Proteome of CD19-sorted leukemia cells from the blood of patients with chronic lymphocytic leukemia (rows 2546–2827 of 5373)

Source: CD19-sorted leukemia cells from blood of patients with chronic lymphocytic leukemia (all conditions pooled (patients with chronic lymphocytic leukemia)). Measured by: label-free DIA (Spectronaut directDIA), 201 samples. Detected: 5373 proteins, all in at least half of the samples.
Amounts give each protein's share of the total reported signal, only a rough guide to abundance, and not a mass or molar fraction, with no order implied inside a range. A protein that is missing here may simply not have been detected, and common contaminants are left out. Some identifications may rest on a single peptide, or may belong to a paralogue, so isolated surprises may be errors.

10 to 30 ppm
gene	accession
A2ML1	A8K2U0
AARS2	Q5JTZ9
ABR	Q12979
ACAD8	Q9UKU7
ADNP	Q9H2P0
AFP	P02771
AGO1	Q9UL18
ALDH1B1	P30837
ALG1	Q9BT22
AMDHD2	Q9Y303
AMFR	Q9UKV5
AP1G2	O75843
AP1S1	P61966
AP3D1	O14617
APIP	Q96GX9
ARHGAP24	Q8N264
ARHGAP27	Q6ZUM4
ARHGAP44	Q17R89
ARID1B	Q8NFD5
ARL1	P40616
ARL2	P36404
ARMC1	Q9NVT9
ARRB2	P32121
ASPSCR1	Q9BZE9
ATAD1	Q8NBU5
ATRX	P46100
AUP1	Q9Y679
BAG1	Q99933
BAG5	Q9UL15
BANK1	Q8NDB2
BCCIP	Q9P287
BDH1	Q02338
BECN1	Q14457
BET1	O15155
BLK	P51451
BLNK	Q8WV28
BLVRA	P53004
BORCS5	Q969J3
BORCS6	Q96GS4
C16orf58	C16orf58
C20orf27	C20orf27
C9orf64	C9orf64
CBX7	O95931
CD79B	P40259
CDC42SE2	Q9NRR3
CDK11B	P21127
CDK14	O94921
CDK9	P50750
CHI3L1	P36222
CHMP2B	Q9UQN3
CIAO2A	Q9H5X1
CIAPIN1	Q6FI81
CLNS1A	P54105
CMTR1	Q8N1G2
CNIH4	Q9P003
CNTRL	Q7Z7A1
COMMD3	Q9UBI1
COMT	P21964
COPG2	Q9UBF2
CPPED1	Q9BRF8
CRNKL1	Q9BZJ0
CSTF2T	Q9H0L4
CTDSPL2	Q05D32
CYB5R1	Q9UHQ9
DDB2	Q92466
DDX41	Q9UJV9
DDX58	DDX58
DNAJB11	Q9UBS4
DNAJC10	Q8IXB1
DNAJC13	O75165
DNAJC19	Q96DA6
DNAJC7	Q99615
DPP9	Q86TI2
DYNLRB1	Q9NP97
ECM2	O94769
ECPAS	Q5VYK3
EIF3C	Q99613
EIPR1	Q53HC9
EMC2	Q15006
ENGASE	Q8NFI3
ERBIN	Q96RT1
FAM98A	Q8NCA5
FDXR	P22570
FGD3	Q5JSP0
FLAD1	Q8NFF5
FLYWCH2	Q96CP2
FOXO1	Q12778
FTSJ3	Q8IY81
FUBP3	Q96I24
GATAD2A	Q86YP4
GBE1	Q04446
GFM2	Q969S9
GOLGA2	Q08379
GON7	Q9BXV9
GPATCH11	Q8N954
GRWD1	Q9BQ67
GTF2E1	P29083
GTF3C4	Q9UKN8
HACD2	Q6Y1H2
HARS2	P49590
HEXA	P06865
HLA-DOB	P13765
HSPA1L	P34931
HTATSF1	O43719
IER3IP1	Q9Y5U9
IFITM1/IFITM2/IFITM3	P13164
IGBP1	P78318
ING1	Q9UK53
ISY1	Q9ULR0
ITPR2	Q14571
KCNAB2	Q13303
KDM3B	Q7LBC6
KPNA3	O00505
LBH	Q53QV2
LDAH	Q9H6V9
LEMD3	Q9Y2U8
LIG3	P49916
LIPA	P38571
LLPH	Q9BRT6
LPCAT1	Q8NF37
LPP	Q93052
LRRFIP1	Q32MZ4
MAGOHB	Q96A72
MAGT1	Q9H0U3
MAIP1	Q8WWC4
MARCKS	P29966
MAX	P61244
MCM2	P49736
MCM4	P33991
MEMO1	Q9Y316
MEPCE	Q7L2J0
MFN2	O95140
MMAB	Q96EY8
MRPL2	Q5T653
MRPL23	Q16540
MRPL24	Q96A35
MRPL55	Q7Z7F7
MRPS14	O60783
MRPS16	Q9Y3D3
MRPS26	Q9BYN8
MRPS34	P82930
MTSS1	O43312
MYO18A	MYO18A
MYO1E	Q12965
MYO1F	O00160
MYO9B	Q13459
NAPG	Q99747
NCEH1	Q6PIU2
NCF2	P19878
NCLN	Q969V3
NCOR1	O75376
NDUFAF4	Q9P032
NDUFB7	P17568
NEK7	Q8TDX7
NELFE	P18615
NFKB2	Q00653
NMI	Q13287
NMNAT1	Q9HAN9
NOL6	Q9H6R4
NR2C2	P49116
NSMCE4A	Q9NXX6
NUDCD2	Q8WVJ2
OGT	O15294
PARN	O95453
PARVG	Q9HBI0
PDHX	O00330
PDK1	Q15118
PDXP	Q96GD0
PGGT1B	P53609
PGP	A6NDG6
PHKB	Q93100
PHRF1	Q9P1Y6
PIK3R4	Q99570
PIP4P1	Q86T03
PITPNA	Q00169
PNKD	Q8N490
PNPLA6	Q8IY17
POLR2G	P62487
POLR2K	P53803
POLR2L	P62875
POM121C	A8CG34
POR	P16435
PPOX	P50336
PPP2R5D	Q14738
PPP3CC	P48454
PPP6C	O00743
PREX1	Q8TCU6
PRKRA	O75569
PRPF38A	Q8NAV1
PTCD3	Q96EY7
PTPN12	Q05209
PTPN23	Q9H3S7
PTPRJ	Q12913
QDPR	P09417
RAB31	Q13636
RAB6B	Q9NRW1
RAB9A	P51151
RBMXL1	Q96E39
RFC1	P35251
RHOT2	Q8IXI1
RNASET2	O00584
RNF213	Q63HN8
RNF40	O75150
RRAS2	P62070
RRM2B	Q7LG56
RSF1	Q96T23
RSL24D1	Q9UHA3
RSRC2	Q7L4I2
SCAF1	Q9H7N4
SCFD2	Q8WU76
SDCBP	O00560
SDE2	Q6IQ49
SEC63	Q9UGP8
SELENOT	P62341
SERPINA3	P01011
SERPINF2	P08697
SETD1A	O15047
SGPL1	O95470
SGPP1	Q9BX95
SGTB	Q96EQ0
SHOC2	Q9UQ13
SIRT5	Q9NXA8
SLAMF6	Q96DU3
SLC2A1	P11166
SMS	P52788
SNRNP27	Q8WVK2
SNX1	Q13596
SNX12	Q9UMY4
SNX17	Q15036
SOGA1	SOGA1
SPAG7	O75391
SPTLC1	O15269
STAP1	Q9ULZ2
STAT2	P52630
SUGP1	Q8IWZ8
TACO1	Q9BSH4
TAOK3	Q9H2K8
TBC1D15	Q8TC07
TBL3	Q12788
TDP1	Q9NUW8
TFIP11	Q9UBB9
THAP11	Q96EK4
TIPRL	O75663
TMCO1	Q9UM00
TMED7	Q9Y3B3
TMEM132B	Q14DG7
TMEM30A	Q9NV96
TMEM63A	O94886
TOM1	O60784
TP53I11	O14683
TRAPPC1	Q9Y5R8
TRAPPC5	Q8IUR0
TRMT1L	Q7Z2T5
TRMT6	Q9UJA5
TRMT61A	Q96FX7
TRRAP	Q9Y4A5
TSR2	Q969E8
TSSC4	Q9Y5U2
TUBB2A	Q13885
UBA5	Q9GZZ9
UBE2A	P49459
UBE2O	Q9C0C9
UBR4	Q5T4S7
UNC13D	Q70J99
USP24	Q9UPU5
USP8	P40818
UTP3	Q9NQZ2
VAMP7	P51809
WASHC4	Q2M389
WDR74	Q6RFH5
WDR81	Q562E7
WIPI2	Q9Y4P8
WTAP	Q15007
XPOT	O43592
YTHDC1	Q96MU7
ZC3HC1	Q86WB0
ZFP91	Q96JP5
ZHX2	Q9Y6X8
ZNF148	Q9UQR1
ZNF384	Q8TF68
ZNF414	Q96IQ9
ZNF830	Q96NB3